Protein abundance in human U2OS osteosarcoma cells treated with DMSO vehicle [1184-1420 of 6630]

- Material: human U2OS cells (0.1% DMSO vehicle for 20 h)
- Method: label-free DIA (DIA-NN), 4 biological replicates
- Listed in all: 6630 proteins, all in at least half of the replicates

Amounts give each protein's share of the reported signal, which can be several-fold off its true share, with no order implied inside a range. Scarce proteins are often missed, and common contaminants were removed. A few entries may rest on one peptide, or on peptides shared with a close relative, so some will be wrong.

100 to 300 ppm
- ABI1, Abl interactor 1
- ACADM, Medium-chain specific acyl-CoA dehydrogenase, mitochondrial
- ADAR, Double-stranded RNA-specific adenosine deaminase
- ADK, Adenosine kinase
- ADSS2, Adenylosuccinate synthetase isozyme 2
- AGPS, Alkyldihydroxyacetonephosphate synthase, peroxisomal
- AHCYL1, S-adenosylhomocysteine hydrolase-like protein 1
- AHNAK2, Protein AHNAK2
- AK3, GTP:AMP phosphotransferase AK3, mitochondrial
- ALDH6A1, Methylmalonate-semialdehyde/malonate-semialdehyde dehydrogenase [acylating], mitochondrial
- ALDOC, Fructose-bisphosphate aldolase C
- ANXA3, Annexin A3
- ARHGAP1, Rho GTPase-activating protein 1
- ARHGAP29, Rho GTPase-activating protein 29
- ARL3, ADP-ribosylation factor-like protein 3
- ARPC5L, Actin-related protein 2/3 complex subunit 5-like protein
- ASPH, Aspartyl/asparaginyl beta-hydroxylase
- ATP5ME, ATP synthase F(0) complex subunit e, mitochondrial
- BAIAP2, BAR/IMD domain-containing adapter protein 2
- CAMK2D, Calcium/calmodulin-dependent protein kinase type II subunit delta
- CAPZA2, F-actin-capping protein subunit alpha-2
- CAST, Calpastatin
- CAV1, Caveolin-1
- CBX3, Chromobox protein homolog 3
- CCAR1, Cell division cycle and apoptosis regulator protein 1
- CD2AP, CD2-associated protein
- CD40, Tumor necrosis factor receptor superfamily member 5
- CD47, Leukocyte surface antigen CD47
- CDCA2, Cell division cycle-associated protein 2
- CHST15, Carbohydrate sulfotransferase 15
- CISD2, CDGSH iron-sulfur domain-containing protein 2
- CLINT1, Clathrin interactor 1
- CMSS1, Protein CMSS1
- CNOT9, CCR4-NOT transcription complex subunit 9
- COLGALT1, Procollagen galactosyltransferase 1
- COPS2, COP9 signalosome complex subunit 2
- CPSF3, Cleavage and polyadenylation specificity factor subunit 3
- CRYZ, Quinone oxidoreductase
- CSTF2, Cleavage stimulation factor subunit 2
- CSTF3, Cleavage stimulation factor subunit 3
- CYP51A1, Lanosterol 14-alpha demethylase
- DDX21, Nucleolar RNA helicase 2
- DNM1L, Dynamin-1-like protein
- DRG1, Developmentally-regulated GTP-binding protein 1
- DUSP3, Dual specificity protein phosphatase 3
- DYNLL1, Dynein light chain 1, cytoplasmic
- ECPAS, Proteasome adapter and scaffold protein ECM29
- EFTUD2, 116 kDa U5 small nuclear ribonucleoprotein component
- ENO3, Beta-enolase
- ENY2, Transcription and mRNA export factor ENY2
- EPS8L2, Epidermal growth factor receptor kinase substrate 8-like protein 2
- ERCC6L, DNA excision repair protein ERCC-6-like
- ETF1, Eukaryotic peptide chain release factor subunit 1
- EXOC7, Exocyst complex component 7
- EXOSC1, Exosome complex component CSL4
- EXOSC10, Exosome complex component 10
- FADS2, Acyl-CoA 6-desaturase
- FAF1, FAS-associated factor 1
- FAM98B, Protein FAM98B
- FBL, rRNA 2'-O-methyltransferase fibrillarin
- FDFT1, Squalene synthase
- FERMT2, Fermitin family homolog 2
- FHL3, Four and a half LIM domains protein 3
- FKBP2, Peptidyl-prolyl cis-trans isomerase FKBP2
- FN1, Fibronectin
- FOXK1, Forkhead box protein K1
- FSTL1, Follistatin-related protein 1
- G3BP2, Ras GTPase-activating protein-binding protein 2
- GALK1, Galactokinase
- GET3, ATPase GET3
- GGCT, Gamma-glutamylcyclotransferase
- GHITM, Growth hormone-inducible transmembrane protein
- GIPC1, PDZ domain-containing protein GIPC1
- GMPS, GMP synthase [glutamine-hydrolyzing]
- GNPNAT1, Glucosamine 6-phosphate N-acetyltransferase
- GNS, N-acetylglucosamine-6-sulfatase
- GOLGA2, Golgin subfamily A member 2
- GRWD1, Glutamate-rich WD repeat-containing protein 1
- GSTM3, Glutathione S-transferase Mu 3
- HACD3, Very-long-chain (3R)-3-hydroxyacyl-CoA dehydratase 3
- HADH, Hydroxyacyl-coenzyme A dehydrogenase, mitochondrial
- HAT1, Histone acetyltransferase type B catalytic subunit
- HIBADH, 3-hydroxyisobutyrate dehydrogenase, mitochondrial
- HINT2, Adenosine 5'-monophosphoramidase HINT2
- HIP1R, Huntingtin-interacting protein 1-related protein
- HLA-C, HLA class I histocompatibility antigen, C alpha chain
- HNRNPUL2, Heterogeneous nuclear ribonucleoprotein U-like protein 2
- HPRT1, Hypoxanthine-guanine phosphoribosyltransferase
- HSPB8, Heat shock protein beta-8
- HSPBP1, Hsp70-binding protein 1
- HUWE1, E3 ubiquitin-protein ligase HUWE1
- IGF2BP2, Insulin-like growth factor 2 mRNA-binding protein 2
- ILK, Scaffold protein ILK
- JPT1, Jupiter microtubule associated homolog 1
- KATNB1, Katanin p80 WD40 repeat-containing subunit B1
- KPNA6, Importin subunit alpha-7
- L1CAM, Neural cell adhesion molecule L1
- LARP1, La-related protein 1
- LGALS3BP, Galectin-3-binding protein
- LIMS1, LIM and senescent cell antigen-like-containing domain protein 1
- LSM7, U6 snRNA-associated Sm-like protein LSm7
- LSS, Lanosterol synthase
- LUC7L2, Putative RNA-binding protein Luc7-like 2
- MAGOHB, Protein mago nashi homolog 2
- MAT2B, Methionine adenosyltransferase 2 subunit beta
- METAP1, Methionine aminopeptidase 1
- MICAL2, [F-actin]-monooxygenase MICAL2
- MKI67, Proliferation marker protein Ki-67
- MORF4L2, Mortality factor 4-like protein 2
- MRPL12, Large ribosomal subunit protein bL12m
- MRPS27, Small ribosomal subunit protein mS27
- MRPS35, Small ribosomal subunit protein mS35
- MT-ATP6, ATP synthase F(0) complex subunit a
- MTA2, Metastasis-associated protein MTA2
- MTCH2, Mitochondrial carrier homolog 2
- MVD, Diphosphomevalonate decarboxylase
- MYG1, MYG1 exonuclease
- NAA15, N-alpha-acetyltransferase 15, NatA auxiliary subunit
- NAPG, Gamma-soluble NSF attachment protein
- NCSTN, Nicastrin
- NDUFB10, NADH dehydrogenase [ubiquinone] 1 beta subcomplex subunit 10
- NDUFS2, NADH dehydrogenase [ubiquinone] iron-sulfur protein 2, mitochondrial
- NDUFV2, NADH dehydrogenase [ubiquinone] flavoprotein 2, mitochondrial
- NES, Nestin
- NFU1, NFU1 iron-sulfur cluster scaffold homolog, mitochondrial
- NHERF1, Na(+)/H(+) exchange regulatory cofactor NHE-RF1
- NME7, Nucleoside diphosphate kinase homolog 7
- NMT1, Glycylpeptide N-tetradecanoyltransferase 1
- NOLC1, Nucleolar and coiled-body phosphoprotein 1
- NPTN, Neuroplastin
- OGA, Protein O-GlcNAcase
- OGDH, 2-oxoglutarate dehydrogenase complex component E1
- OSBP, Oxysterol-binding protein 1
- OSBPL11, Oxysterol-binding protein-related protein 11
- OSTC, Oligosaccharyltransferase complex subunit OSTC
- P3H1, Prolyl 3-hydroxylase 1
- PABPN1, Polyadenylate-binding protein 2
- PDLIM2, PDZ and LIM domain protein 2
- PDXK, Pyridoxal kinase
- PELP1, Proline-, glutamic acid- and leucine-rich protein 1
- PFKP, ATP-dependent 6-phosphofructokinase, platelet type
- PGM2, Phosphopentomutase
- PGP, Glycerol-3-phosphate phosphatase
- PGRMC2, Membrane-associated progesterone receptor component 2
- PHF23, PHD finger protein 23
- PLAA, Phospholipase A-2-activating protein
- PLPBP, Pyridoxal phosphate homeostasis protein
- PMPCB, Mitochondrial-processing peptidase subunit beta
- POLD1, DNA polymerase delta catalytic subunit
- POLDIP3, Polymerase delta-interacting protein 3
- PPCS, Phosphopantothenate--cysteine ligase
- PPIF, Peptidyl-prolyl cis-trans isomerase F, mitochondrial
- PPME1, Protein phosphatase methylesterase 1
- PPP1R12A, Protein phosphatase 1 regulatory subunit 12A
- PPP2R5D, Serine/threonine-protein phosphatase 2A 56 kDa regulatory subunit delta isoform
- PPP5C, Serine/threonine-protein phosphatase 5
- PRKRA, Interferon-inducible double-stranded RNA-dependent protein kinase activator A
- PRPF8, Pre-mRNA-processing-splicing factor 8
- PRRC2C, Protein PRRC2C
- PSMD12, 26S proteasome non-ATPase regulatory subunit 12
- PSME4, Proteasome activator complex subunit 4
- PTPA, Serine/threonine-protein phosphatase 2A activator
- PTRHD1, Putative peptidyl-tRNA hydrolase PTRHD1
- PYGB, Glycogen phosphorylase, brain form
- PYGL, Glycogen phosphorylase, liver form
- QDPR, Dihydropteridine reductase
- QTRT2, Queuine tRNA-ribosyltransferase accessory subunit 2
- RAB5B, Ras-related protein Rab-5B
- RANBP3, Ran-binding protein 3
- RCN3, Reticulocalbin-3
- RDX, Radixin
- RFC5, Replication factor C subunit 5
- RHOG, Rho-related GTP-binding protein RhoG
- ROCK2, Rho-associated protein kinase 2
- RPL22L1, Ribosomal protein eL22-like
- RPRD1B, Regulation of nuclear pre-mRNA domain-containing protein 1B
- RRM1, Ribonucleoside-diphosphate reductase large subunit
- SCO1, Protein SCO1 homolog, mitochondrial
- SCRN1, Secernin-1
- SDHB, Succinate dehydrogenase [ubiquinone] iron-sulfur subunit, mitochondrial
- SEC13, Protein SEC13 homolog
- SEC23B, Protein transport protein Sec23B
- SF3A3, Splicing factor 3A subunit 3
- SGTA, Small glutamine-rich tetratricopeptide repeat-containing protein alpha
- SKIC8, Superkiller complex protein 8
- SLC25A13, Electrogenic aspartate/glutamate antiporter SLC25A13, mitochondrial
- SLIRP, SRA stem-loop-interacting RNA-binding protein, mitochondrial
- SMC1A, Structural maintenance of chromosomes protein 1A
- SMC3, Structural maintenance of chromosomes protein 3
- SMU1, WD40 repeat-containing protein SMU1
- SNAP29, Synaptosomal-associated protein 29
- SNRNP200, U5 small nuclear ribonucleoprotein 200 kDa helicase
- SNRPA1, U2 small nuclear ribonucleoprotein A'
- SNW1, SNW domain-containing protein 1
- SPCS2, Signal peptidase complex subunit 2
- SPR, Sepiapterin reductase
- SRP72, Signal recognition particle subunit SRP72
- SRPK1, SRSF protein kinase 1
- SRRM2, Serine/arginine repetitive matrix protein 2
- SRSF5, Serine/arginine-rich splicing factor 5
- SVIL, Supervillin
- SYNE1, Nesprin-1
- SYNGR2, Synaptogyrin-2
- SYNJ2BP, Synaptojanin-2-binding protein
- SYNRG, Synergin gamma
- TAX1BP3, Tax1-binding protein 3
- TBC1D20, TBC1 domain family member 20
- TIMM50, Mitochondrial import inner membrane translocase subunit TIM50
- TIPRL, TIP41-like protein
- TMED5, Transmembrane emp24 domain-containing protein 5
- TMEM167A, Protein kish-A
- TMEM214, Transmembrane protein 214
- TMEM97, Sigma intracellular receptor 2
- TMOD3, Tropomodulin-3
- TOMM34, Mitochondrial import receptor subunit TOM34
- TOMM40, Mitochondrial import receptor subunit TOM40 homolog
- TPX2, Targeting protein for Xklp2
- TRIM25, E3 ubiquitin/ISG15 ligase TRIM25
- TRMT112, Multifunctional methyltransferase subunit TRM112-like protein
- TSPAN6, Tetraspanin-6
- TUBA4A, Tubulin alpha-4A chain
- TUBB2B, Tubulin beta-2B chain
- TWF1, Twinfilin-1
- TXLNA, Alpha-taxilin
- TXNDC9, Thioredoxin domain-containing protein 9
- U2SURP, U2 snRNP-associated SURP motif-containing protein
- UBA3, NEDD8-activating enzyme E1 catalytic subunit
- UBE2T, Ubiquitin-conjugating enzyme E2 T
- UMPS, Uridine 5'-monophosphate synthase
- UQCRQ, Cytochrome b-c1 complex subunit 8
- WBP11, WW domain-binding protein 11
- WBP2, WW domain-binding protein 2
- WDR12, Ribosome biogenesis protein WDR12
- WDR18, WD repeat-containing protein 18
- ZC3H15, Zinc finger CCCH domain-containing protein 15
- ZNF185, Zinc finger protein 185
- ZRANB2, Zinc finger Ran-binding domain-containing protein 2